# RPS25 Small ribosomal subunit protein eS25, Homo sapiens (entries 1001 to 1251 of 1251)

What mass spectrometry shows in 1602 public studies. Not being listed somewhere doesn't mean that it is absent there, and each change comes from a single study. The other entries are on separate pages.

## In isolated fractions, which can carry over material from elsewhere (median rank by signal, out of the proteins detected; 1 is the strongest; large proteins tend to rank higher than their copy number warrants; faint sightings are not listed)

* pancreatic cancer stem cells, culture medium: no. 270 of 1400 (1 study)
* MRC-5 cells, membranes: no. 390 of 2800 (1 study)
* HD-MB03 cells, nucleus: no. 340 of 2200 (1 study)
* K562 cells, lysosomes: no. 450 of 3700 (1 study)
* breast fibroblasts, extracellular vesicles: no. 250 of 1100 (1 study)
* HIPEC cells, extracellular vesicles: no. 360 of 2200 (1 study)
* iPSC-derived astrocytes, extracellular vesicles: no. 460 of 3600 (1 study)
* HEK293T cells, extracellular vesicles: no. 360 of 2100 (3 studies, 300 to 740)
* DOK cells, migrasomes: no. 370 of 2300 (1 study)
* SU-DHL-5 cells, chromatin: no. 450 of 3400 (1 study)
* adipocytes, extracellular vesicles: no. 240 of 920 (1 study)
* HEK293T cells, mitochondria: no. 410 of 2800 (3 studies, 250 to 430)
* induced pluripotent stem cells, culture medium: no. 310 of 1600 (1 study)
* hippocampus, RIPA buffer extract: no. 500 of 4200 (1 study)
* OE21 cells, culture medium: no. 270 of 1200 (1 study)
* breast cancer bone metastatic cells, Dact1 condensates: no. 270 of 1100 (1 study)
* HCT116 cells, membranes: no. 450 of 3100 (2 studies, 360 to 540)
* HEK293T cells, FUS droplets: no. 400 of 2400 (1 study)
* RPE-1 cells, cell-derived extracellular matrix: no. 290 of 1200 (1 study)
* NCI-H2081 cells, culture medium: no. 310 of 1400 (1 study)
* liver, RIPA-soluble fraction: no. 400 of 2200 (1 study)
* MCF10A cells, extracellular vesicles: no. 310 of 1300 (2 studies, 150 to 460)
* iPSC-derived motor neurons, synaptosomes: no. 480 of 3300 (1 study)
* virions (Human betaherpesvirus 5 with Homo sapiens): no. 360 of 1800 (1 study)
* HCT116 cells, nucleoli: no. 260 of 970 (1 study)
* lung, insoluble fraction: no. 320 of 1400 (1 study)
* pancreatic cancer cells, culture medium: no. 310 of 1300 (1 study)
* adipocytes, mitochondria: no. 390 of 2000 (1 study)
* C-33 A cells, cytoplasm: no. 420 of 2300 (1 study)
* AMO-1 cells, cell surface: no. 510 of 3300 (2 studies, 310 to 700)
* ARPE-19 cells, early endosomes: no. 450 of 2600 (1 study)
* pancreatic stellate cells, culture medium: no. 410 of 2100 (1 study)
* REH cells, nucleus: no. 330 of 1400 (1 study)
* fetal cortex cerebroids, cellular CHAPS-soluble fraction: no. 470 of 2700 (1 study)
* KBM-7 cells, chromatin: no. 520 of 3200 (1 study)
* HCT116 cells, nucleus: no. 540 of 3500 (3 studies, 320 to 570)
* trophectoderm stem cells, extracellular vesicles: no. 430 of 2300 (1 study)
* L363 cells, cell surface: no. 500 of 3000 (1 study)
* coronary artery endothelial cells, nucleus: no. 310 of 1200 (1 study)
* MDA-MB-231 cells, membranes: no. 640 of 4300 (1 study)
* RL95-2 cells, extracellular vesicles: no. 380 of 1400 (1 study)
* MDA-MB-231 cells, extracellular vesicles: no. 430 of 1800 (2 studies, 410 to 450)
* BJ fibroblasts, protein aggregates: no. 390 of 1500 (1 study)
* THP-1 cells, culture medium: no. 440 of 2000 (1 study)
* fibroblasts, organelles: no. 820 of 6700 (1 study)
* SH-SY5Y cells, cell surface: no. 490 of 2300 (1 study)
* liver, low-speed pellet: no. 610 of 3600 (1 study)
* fetal cortex cerebroids, soluble ECM fraction: no. 540 of 2800 (1 study)
* HT-29 cells, extracellular vesicles: no. 490 of 2300 (1 study)
* NBL-S cells, plasma membrane: no. 720 of 4800 (1 study)
* HEK293 cells, culture medium: no. 540 of 2500 (1 study)
* RPMI 8226 cells, cell surface: no. 450 of 1700 (1 study)
* cerebral cortex, microvessels: no. 840 of 6100 (1 study)
* HCC4018 cells, culture medium: no. 410 of 1500 (1 study)
* fibroblasts, organelles (Homo sapiens with Murine respirovirus): no. 890 of 6700 (1 study)
* LoVo cells, extracellular vesicles: no. 490 of 2000 (1 study)
* pancreatic cancer cell lines, cell surface: no. 660 of 3600 (1 study)
* SW480 cells, culture medium: no. 670 of 3700 (2 studies, 630 to 710)
* HAP1 cells, nucleus: no. 530 of 2100 (1 study)
* OMM2.5 cells, extracellular vesicles: no. 470 of 1600 (1 study)
* SHEP21N cells, membranes: no. 660 of 3200 (1 study)
* colorectal cancer cell lines, culture medium: no. 760 of 4100 (1 study)
* pancreatic cancer cell lines, culture medium: no. 770 of 4100 (1 study)
* ARPE-19 cells, late endosomes: no. 600 of 2400 (1 study)
* HEK293T cells, microsomes: no. 990 of 6400 (1 study)
* PC-3 cells, extracellular vesicles: no. 750 of 3600 (1 study)
* ASC52telo cells, extracellular vesicles: no. 770 of 3700 (1 study)
* MCF7 cells, membrane and organelle fraction: no. 540 of 1800 (1 study)
* Jurkat cells, extracellular vesicles: no. 700 of 3100 (2 studies, 470 to 940)
* lung cancer cell lines, culture medium: no. 840 of 4100 (1 study)
* RPE1 cells, chromatin: no. 890 of 4600 (1 study)
* HCT116 cells, mitochondria: no. 700 of 2700 (1 study)
* COLO 205 cells, extracellular vesicles: no. 620 of 2100 (1 study)
* naive pluripotent stem cells, chromatin: no. 1100 of 5600 (1 study)
* neuroblastoma xenograft, plasma membrane: no. 990 of 4400 (1 study)
* HEK293T cells, lysosomes: no. 810 of 2700 (1 study)
* LNCaP cells, extracellular vesicles: no. 960 of 3800 (1 study)
* cancer-associated fibroblasts, culture medium: no. 1000 of 4100 (1 study)
* metastatic melanoma tissue, extracellular vesicles: no. 1200 of 6000 (1 study)
* IMR-90 cells, soluble fraction: no. 1300 of 7100 (1 study)
* pancreatic ductal adenocarcinoma cells, secretome: no. 910 of 3100 (1 study)
* angular gyrus, Sarkosyl-soluble fraction: no. 1000 of 4000 (1 study)
* bronchial epithelial cells, mucus: no. 1100 of 4000 (1 study)
* LS1034 cells, culture medium: no. 1300 of 5700 (1 study)
* nasal epithelial cells, mucus: no. 1100 of 4000 (1 study)
* Huh7 cells, cytoplasm: no. 1400 of 5700 (1 study)
* cerebral cortex, synaptoneurosomes: no. 1400 of 5400 (1 study)
* fibroblasts, nucleus: no. 1700 of 6600 (1 study)
* fibroblasts, nucleus (Homo sapiens with Murine respirovirus): no. 1800 of 6600 (1 study)

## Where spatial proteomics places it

* ribosome: U2OS cells, SGBS adipocytes, THP-1 cells, iNeurons, CFBE41o- cells

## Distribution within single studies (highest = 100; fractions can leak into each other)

* HT-29 cells 100, induced pluripotent stem cells 84, RKO cells 56
* SD-1 cells 100, HEL92.1.7 cells 83, UT-7 cells 73, OCI-AML2 cells 71, down to ML-2 cells 42
* SU.86.86 cells 100, KYSE-270 cells 73, COR-L24 cells 42, TT cells 37
* fractions of trophectoderm stem cells: nanovesicles 100, whole 83, extracellular vesicles 29
* vertebra 100, pelvis 48, skull 46
* SW1990 cells 100, AsPC-1 cells 53, MIA PaCa-2 cells 25, HPAC cells 19, down to Panc 10.05 cells 16
* pancreatic stellate cells 100, PANC-1 and stellate cell co-culture 30, PANC-1 cells 23
* pancreatic stellate cells 100, PANC-1 cells 39, PANC-1 and stellate cell co-culture 37
* bone marrow reticulocytes 100
* fractions of MDA-MB-231 cells: blebbisomes 100, large extracellular vesicles 77, motile vesicles 51, small extracellular vesicles 34

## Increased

* human 22Rv1 prostate cancer cells; PeS-9 (4 µM, 48 h) vs DMSO vehicle: 1.6-fold (n=3)
* primary B cells isolated from human peripheral blood and cultured; EBV infection (2 days) vs uninfected: 1.5-fold (n=3)
* surgically resected breast tissue from patients with triple-negative breast cancer; triple-negative breast tumor vs matched adjacent non-tumor tissue: 1.9-fold (n=9)
* human Calu-3 cells; SARS-CoV-2 infection (24 h) vs mock: 1.3-fold (n=3)
* primary chronic lymphocytic leukemia B cells from peripheral blood of patients, cultured ex vivo; 48 h after BCR stimulation vs before stimulation: 2.6-fold (n=6)
* primary chronic lymphocytic leukemia B cells from peripheral blood of patients, cultured ex vivo; 96 h after BCR stimulation vs before stimulation: 4.8-fold (n=6)
* frontal cortex tissue homogenates from human donors; cerebral amyloid angiopathy vs non-demented controls (Braak 0-3): 1.6-fold (n=5)
* human HEK293 cells; formalin fixation vs fresh-frozen, 120 min heat incubation: 1.6-fold (n=4)
* human HEK293T cells; MARCHF6 knockout vs non-targeting control: 1.4-fold (n=3)
* immature hepatocytes (day 16 of differentiation) derived from human embryonic stem cells; HNF4A DNA-binding domain deletion vs wild type, at day 16: 1.6-fold (n=4)
* human Huh7.5 hepatoma cells transduced with lentivirus; Zika virus infection vs mock, in empty-vector control cells: 2.7-fold (n=4)
* human Huh7.5 hepatoma cells transduced with lentivirus; dengue virus 2 infection vs mock, in empty-vector control cells: 2.4-fold (n=5)
* human induced pluripotent stem cells 201B7 vs human dermal fibroblasts HDF1388 in culture; iPSC 201B7 vs parental dermal fibroblasts: 1.9-fold (n=3)
* infrarenal abdominal aorta tissue from human adults; aneurysm tissue without thrombus vs control aorta: 1.7-fold (n=5)
* intestinal biopsies (ileum or colon) from newly diagnosed, treatment-naive patients and healthy controls; Crohn's disease vs healthy control: 1.7-fold (n=67)
* small extracellular vesicles from the supernatant of human iPSC-derived astrocytes; JC polyomavirus infection (day 14) vs mock infection: 1.5-fold (n=4)
* small extracellular vesicles from the supernatant of human iPSC-derived astrocytes; JC polyomavirus infection (day 21) vs mock infection: 2-fold (n=4)
* small extracellular vesicles from the supernatant of human iPSC-derived astrocytes; JC polyomavirus infection (day 28) vs mock infection: 1.9-fold (n=4)
* lysosomes isolated by Lyso-IP from human K562 CRISPRi cells (total lysosomal extract); MYLIP knockdown vs non-targeting control: 1.3-fold (n=3)
* RIPA-insoluble protein fraction of human liver tissue; severe alcohol-related hepatitis vs healthy liver: 2.3-fold (n=11)
* IL-2 expanded human MAIT cells isolated from blood and cultured; stimulation (anti-CD3/CD28, IL-12, IL-18, 18 h) vs IL-2 only: 1.6-fold (n=4)
* WHO grade I meningioma tumour tissue from patients; formalin-fixed paraffin-embedded vs fresh frozen preservation: 2.3-fold (n=8)
* human MO3.13 oligodendroglial cell line; PMA (96 h) vs untreated: 1.6-fold (n=3)
* single human PC3 prostate cancer cells; cisplatin-induced drug-resistant cells vs parental: 3.4-fold (n=72)
* human induced pluripotent stem cell-derived retinal pigment epithelium monolayers; 48 h after enzymatic dissociation vs undissociated monolayer: 1.6-fold (n=3)
* human thymus tissue; type B3 thymoma vs type A thymoma: 2.2-fold (n=5)

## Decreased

* human A549 lung carcinoma cells (lysate); actinomycin D + nutlin-3a vs untreated: 2.5-fold (n=3)
* extracellular vesicles isolated from human amniotic fluid; term vs second trimester gestation: 2-fold (n=6)
* human CD4+ T cells infected in vitro with wild-type HIV-1; tazemetostat vs DMSO, wild-type HIV-1 infection: 1.7-fold (n=6)
* chronically stimulated human primary CD8+ T cells expanded in culture; TWS119 (7 µmol/L) vs DMSO: 5.2-fold (n=3)
* human cerebral organoids derived from stem cells; day 43 vs day 0 of differentiation: 1.5-fold (n=4)
* human cerebral organoids derived from stem cells; day 70 vs day 0 of differentiation: 1.7-fold (n=4)
* human cerebral organoids derived from stem cells; day 120 vs day 0 of differentiation: 1.6-fold (n=4)
* 10-week cortical organoids differentiated from human induced pluripotent stem cells vs human induced pluripotent stem cells (UCLiOO017-A-1 line); cortical organoids (IDMA medium) vs undifferentiated iPSCs: 3.6-fold (n=3)
* 10-week cortical organoids differentiated from human induced pluripotent stem cells vs human induced pluripotent stem cells (UCLiOO017-A-1 line); cortical organoids (BrainPhys medium) vs undifferentiated iPSCs: 4.1-fold (n=3)
* cultured human cells; FBL knockdown vs scrambled control, 96 h: 1.6-fold (n=3)
* cultured human cells; STM METTL3 inhibitor vs DMSO: 1.4-fold (n=4)
* human neocortex-derived neuroepithelial stem cell cultures; 30 days of differentiation vs undifferentiated stem cells: 2.3-fold (n=3)
* human neocortex-derived neuroepithelial stem cell cultures; 60 days of differentiation vs undifferentiated stem cells: 2.6-fold (n=3)
* human neocortex-derived neuroepithelial stem cell cultures; 90 days of differentiation vs undifferentiated stem cells: 2.9-fold (n=3)
* human neocortex-derived neuroepithelial stem cell cultures; 120 days of differentiation vs undifferentiated stem cells: 1.5-fold (n=2)
* embryoid bodies differentiated from human H9 embryonic stem cells vs human H9 embryonic stem cells; embryoid body differentiation vs undifferentiated stem cells: 1.4-fold (n=3)
* embryoid bodies differentiated from human HS980 embryonic stem cells vs human HS980 embryonic stem cells; embryoid body differentiation vs undifferentiated stem cells: 1.3-fold (n=3)
* frontal cortex tissue homogenates from human donors; Alzheimer's disease (Braak 4-6) vs non-demented controls (Braak 0-3): 1.5-fold (n=30)
* human HaCaT keratinocyte cell line; UVA irradiation (24 h) vs unirradiated: 1.9-fold (n=5)
* culture medium of human HaCaT keratinocytes; IL-1β vs vehicle control: 1.7-fold (n=5)
* crude chromatin fraction of human HEK293 cells; heat shock vs control: 1.9-fold (n=3)
* urea-soluble insoluble fraction of human HEK293 cells transfected with huntingtin exon 1 constructs; Httex1 72Q vs Httex1 16Q: 2.3-fold (n=3)
* human HEK293T cells; chronic heat stress 39 °C for 4 days vs 37 °C, Hsp90α knockout: 1.5-fold (n=3)
* human hematopoietic stem cells cultured ex vivo; day 11 vs day 7 of culture: 1.8-fold (n=4)
* human induced pluripotent stem cells undergoing hepatogenic differentiation; day 12 of hepatogenic differentiation vs day 0 undifferentiated: 2.3-fold (n=4)
* human induced pluripotent stem cells undergoing hepatogenic differentiation; day 12 of HC3X differentiation vs day 0 undifferentiated: 2.5-fold (n=4)
* human induced pluripotent stem cells undergoing hepatogenic differentiation; day 20 of HC3X differentiation vs day 0 undifferentiated: 3-fold (n=4)
* human hTERT RPE-1 retinal pigment epithelial cells; ionizing radiation-induced senescence vs proliferating cells: 1.6-fold (n=4)
* polysomes isolated from human Huh7 cells; poliovirus (3 h) vs mock: 2.5-fold (n=3)
* polysomes isolated from human Huh7 cells; poliovirus (4 h) vs mock: 1.7-fold (n=3)
* human imBMEP-A immortalized bone marrow erythroid progenitor cells; day 7 vs day 0 of differentiation: 2.2-fold (n=8)
* induced hepatocytes differentiated from human iPSCs in culture vs human induced pluripotent stem cells; induced hepatocytes vs iPSCs, both control: 1.9-fold (n=5)
* human hiPSC-derived Ngn2-induced neurons vs human hiPSCs; Ngn2-induced neurons (18 days) vs hiPSCs: 2.9-fold (n=2)
* H9 human embryonic stem cells differentiating into induced neurons by NGN2 induction; day 1 vs day 0 of neuronal differentiation: 1.6-fold (n=2)
* H9 human embryonic stem cells differentiating into induced neurons by NGN2 induction; day 2 vs day 0 of neuronal differentiation: 1.9-fold (n=2)
* H9 human embryonic stem cells differentiating into induced neurons by NGN2 induction; day 4 vs day 0 of neuronal differentiation: 2.7-fold (n=2)
* H9 human embryonic stem cells differentiating into induced neurons by NGN2 induction; day 6 vs day 0 of neuronal differentiation: 2.6-fold (n=2); this study has 2 more such comparisons
* human iPSC-derived NGN2-induced glial-free excitatory neurons (igNeurons) differentiated from iPSCs; 9 days of differentiation vs undifferentiated iPSCs: 2.5-fold (n=3)
* human iPSC-derived NGN2-induced glial-free excitatory neurons (igNeurons) differentiated from iPSCs; day 15 vs day 9 of differentiation: 1.5-fold (n=3)
* human iPSC-derived NGN2-induced glial-free excitatory neurons (igNeurons) differentiated from iPSCs; day 40 neurons vs undifferentiated iPSCs: 4.5-fold (n=3)
* human iPSC-derived cells carrying doxycycline-inducible NGN2, cultured feeder-free; day 7 of neuronal induction vs undifferentiated iPSCs: 2-fold (n=3)
* human iPSC-derived cells carrying doxycycline-inducible NGN2, cultured feeder-free; day 14 of neuronal induction vs undifferentiated iPSCs: 2-fold (n=3)
* human induced pluripotent stem cells differentiated into keratinocytes in culture; day 17 of differentiation vs day 0: 2.1-fold (n=5)
* human KOLF2.1J iPSCs differentiated into neurons in culture; day 7 of neuronal differentiation vs undifferentiated iPSCs: 1.7-fold (n=5)
* human KOLF2.1J iPSCs differentiated into neurons in culture; day 10 of neuronal differentiation vs undifferentiated iPSCs: 1.7-fold (n=5)
* human KOLF2.1J iPSCs differentiated into neurons in culture; day 14 of neuronal differentiation vs undifferentiated iPSCs: 1.6-fold (n=5)
* human KOLF2.1J iPSCs differentiated into neurons in culture; day 21 of neuronal differentiation vs undifferentiated iPSCs: 2.3-fold (n=5)
* human KOLF2.1J iPSCs differentiated into neurons in culture; day 28 of neuronal differentiation vs undifferentiated iPSCs: 2-fold (n=5)
* human NGN3-inducible iPSC-derived neurons (NGN3m line) differentiated in culture; day 3 vs day 0 of doxycycline-induced NGN3 differentiation: 1.6-fold (n=3)
* human NGN3-inducible iPSC-derived neurons (NGN3m line) differentiated in culture; day 5 vs day 0 of doxycycline-induced NGN3 differentiation: 2.7-fold (n=3)
* human NGN3-inducible iPSC-derived neurons (NGN3m line) differentiated in culture; day 5 vs day 3 of doxycycline-induced NGN3 differentiation: 1.6-fold (n=3)
* human Ff-I01 iPSCs differentiated into hepatocyte-like cells in 2D culture; day 7 of differentiation vs day 0 iPSCs: 2.2-fold (n=3)
* human Ff-I01 iPSCs differentiated into hepatocyte-like cells in 2D culture; day 9 of differentiation vs day 0 iPSCs: 1.4-fold (n=3)
* human Ff-I01 iPSCs differentiated into hepatocyte-like cells in 2D culture; day 11 of differentiation vs day 0 iPSCs: 1.5-fold (n=3)
* human Ff-I01 iPSCs differentiated into hepatocyte-like cells in 2D culture; day 13 of differentiation vs day 0 iPSCs: 2.1-fold (n=3); this study has 2 more such comparisons
* immortalized human KM155C25 skeletal muscle satellite cells; differentiation day 4 (96 h) vs proliferating myoblasts (day -1): 1.4-fold (n=3)
* left ventricular myocardial tissue of human adults; aortic valve stenosis vs mitral valve regurgitation: 1.5-fold (n=17)
* human LUHMES cells differentiated towards neurons in culture; day 15 of differentiation vs day 0, wild type: 2-fold (n=3)
* human MCF-7 breast cancer cells FACS-sorted from 3D spheroids; co-culture with neural progenitor cells vs spheroids alone: 1.4-fold (n=4)
* human MCF7 breast cancer cells; STARD7 shRNA knockdown vs control shRNA: 1.7-fold (n=3)
* human MDA-MB-231 breast cancer cells; palbociclib (7 days) vs DMSO, in serum-containing medium: 1.7-fold (n=2)
* human MDA-MB-231 breast cancer cells; palbociclib (7 days) vs DMSO, serum-free medium for the last 24 h: 1.4-fold (n=3)
* human MO3.13 oligodendroglial cell line; PMA vs untreated: 1.6-fold (n=3)
* human iPSC-derived patterned motor neurons; differentiation time point 10 vs time point 1: 4-fold (n=2)
* iPSC-derived neural stem cells from human donors; 3D neurosphere culture vs 2D monolayer culture: 1.3-fold (n=5)
* 3D neural stem cell spheroids derived from human SBAD2 iPSCs by neural induction vs human SBAD2 induced pluripotent stem cells; day 21 neural stem cells vs day 0 iPSCs: 2.8-fold (n=5)
* human neuroblastoma cells; CREB knockdown vs control: 2.2-fold (n=3)
* human OVCAR-8 ovarian cancer cells; ATG9A knockout vs sgGAL4 control: 2.4-fold (n=3)
* formalin-fixed paraffin-embedded pancreas tissue from people; acinar cell carcinoma vs normal: 1.9-fold (n=9)
* formalin-fixed paraffin-embedded pancreas tissue from people; pancreatoblastoma vs normal: 1.8-fold (n=9)
* formalin-fixed paraffin-embedded pancreas tissue from people; pancreatic ductal adenocarcinoma vs normal: 2.9-fold (n=9)
* human PaTu-8902 pancreatic cancer cells; 5 uM brequinar (24 h) vs DMSO: 1.5-fold (n=3)
* human PaTu-8902 pancreatic cancer cells; 500 nM brequinar (7 days) vs DMSO: 1.6-fold (n=3)
* human PaTu-8902 pancreatic cancer cells; 5 uM brequinar (7 days) vs DMSO: 2.6-fold (n=3)
* human PaTu-8988T pancreatic cancer cells; 5 uM brequinar (24 h) vs DMSO: 1.4-fold (n=3)
* human prostate cancer cells; PDIA1 knockdown vs scrambled control: 2.8-fold (n=5)
* human ReNcell neural stem cells differentiated into neurons; day 8 vs day 0 of neuronal induction, 2D culture: 1.6-fold (n=2)
* human ReNcell neural stem cells differentiated into neurons; day 18 vs day 0 of neuronal induction, 2D culture: 1.4-fold (n=2)
* human ReNcell neural stem cells differentiated into neurons; day 8 vs day 0 of neuronal induction, 3D culture: 1.4-fold (n=2)
* human ReNcell neural stem cells differentiated into neurons; day 18 vs day 0 of neuronal induction, 3D culture: 1.9-fold (n=2)
* human SH-SY5Y neuroblastoma cells; retinoic acid in 10% FBS for 6 days vs undifferentiated: 2.2-fold (n=3)
* human SH-SY5Y neuroblastoma cells; retinoic acid then retinoic acid plus TPA in 10% FBS for 6 days vs undifferentiated: 2.4-fold (n=3)
* human SH-SY5Y neuroblastoma cells; retinoic acid in 3% FBS for 6 days vs undifferentiated: 2-fold (n=3)
* human SH-SY5Y neuroblastoma cells; retinoic acid then retinoic acid plus TPA in 3% FBS for 6 days vs undifferentiated: 1.7-fold (n=3)
* full-thickness skin biopsies from leg wounds of healthy older adults; 2 days after wounding vs 1 day after wounding: 1.4-fold (n=14)
* sonicate fluid from arthroplasty components removed at revision surgery from people; periprosthetic joint infection vs non-infectious arthroplasty failure: 1.5-fold (n=24)
* human SW620 colorectal cancer cells; oxaliplatin vs untreated, both with scramble siRNA: 2.8-fold (n=3)
* human SW620 colorectal cancer cells; oxaliplatin vs untreated, both with OGT knockdown: 2.5-fold (n=3)
* human U1 promonocytic cells latently infected with HIV-1; DON plus prostratin vs untreated: 1.6-fold (n=3)
* culture supernatant of human U937 cells; TNF plus Smac mimetic plus IDN-6556 (7 h) vs untreated: 5.9-fold (n=4)
* culture supernatant of human U937 cells; IDN-6556 added to TNF plus Smac mimetic (7 h): 4.5-fold (n=4)
* human U937 promonocytic cells; DON vs untreated: 1.4-fold (n=3)
* human U937 promonocytic cells; DON plus prostratin vs untreated: 1.5-fold (n=3)
* tissue-engineered human veins; reconditioning with whole blood vs decellularized: 1.6-fold (n=15)

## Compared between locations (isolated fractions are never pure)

* Homo sapiens A549 cells; late vs early endosomes, infected without amphotericin B: 1.7-fold lower (n=3)
* Homo sapiens CD4+ T cells; nucleus vs cytosol, resting cells: 2.1-fold lower (n=3)
* Homo sapiens CD4+ T cells; membrane/organelle fraction vs cytosol, resting cells: 2.7-fold lower (n=3)
* Homo sapiens cultured cells; nucleus vs cytoplasm in mock-infected cells: 3.2-fold higher (n=4)
* conditioned medium of human DiFi colorectal cancer cells; supermeres vs extracellular vesicle pellet, 2D culture: quantified only in EV pellet 2D (n=3)
* conditioned medium of human DiFi colorectal cancer cells; supermeres vs extracellular vesicle pellet, 3D culture: 11-fold lower (n=3)
* Homo sapiens; fibroblasts vs iPSCs: 1.5-fold lower (n=3)
* Homo sapiens; foreskin fibroblasts vs H9 embryonic stem cells: 1.5-fold lower (n=3)
* Homo sapiens foreskin fibroblasts; nuclear vs cytoplasmic fraction, mock-infected: 2.2-fold lower (n=3)
* Homo sapiens HEK293F cells; nuclear fraction vs cytoplasmic fraction: 2-fold lower (n=4)
* human HEK293T cells expressing cleavable epitope-tagged SEC61b; microsomes vs cell lysate: 2.8-fold higher (n=3)
* Homo sapiens iPSC-derived cortical neurons; neurites vs somata, wild-type ZNF804A: 1.7-fold lower (n=5)
* Homo sapiens; low-density vs normal-density neutrophils, both from G-CSF-treated donors: 2.7-fold higher (n=6)
* Homo sapiens; low-density vs normal-density neutrophils, both after surgery: 2.7-fold higher (n=4)
* laser-microdissected formalin-fixed paraffin-embedded lung sections from people with idiopathic pulmonary fibrosis; blood vessels vs alveoli: 1.8-fold lower (n=3)
* extracellular vesicles from human MDA-MB-231 breast cancer cells; MoVes vs small EVs: 1.5-fold higher (n=3)
* human neural stem cells; nucleus vs whole cell input: 1.6-fold lower (n=4)
* human neural stem cells; nucleus vs cytosol: 1.7-fold lower (n=4)
* Homo sapiens; islets vs exocrine tissue, non-pregnant: 2.1-fold lower (n=6)
* Homo sapiens; stroma vs tumor epithelium: 1.5-fold lower (n=15)
* Homo sapiens; PC3 vs 22RV1 cells, both vehicle controls in full medium: 1.6-fold lower (n=2)
* Homo sapiens; RKO cells vs iPSCs: 1.5-fold lower (n=3)
* Homo sapiens; skull vs vertebra: 2.1-fold lower (n=15)
* human SW480 colorectal cancer cells; small extracellular vesicles vs cell lysate: 3.7-fold lower (n=3)
* human SW480 colorectal cancer cells; large extracellular vesicles vs cell lysate: 4.5-fold lower (n=3)
* human SW620 colorectal cancer cells; small extracellular vesicles vs cell lysate: 17-fold lower (n=3)
* human SW620 colorectal cancer cells; large extracellular vesicles vs cell lysate: 6.2-fold lower (n=3)
* Homo sapiens trophectoderm stem cells; extracellular vesicles vs whole cell lysate: 2.7-fold lower (n=6)

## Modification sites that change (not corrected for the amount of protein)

* K66 ubiquitination (diGly remnant on lysine) (P62851): human SH-SY5Y cells; CCNF knockout vs wild type: 1.9-fold lower (n=4)
* K94 acetylation (P62851): human HAP1 cells; HDAC3 knockout with catalytically inactive HDAC3 vs wild type: 1.4-fold lower (n=3)
* K94 ubiquitination (diGly remnant on lysine) (P62851): human SH-SY5Y cells; CCNF knockout vs wild type: 1.5-fold lower (n=4)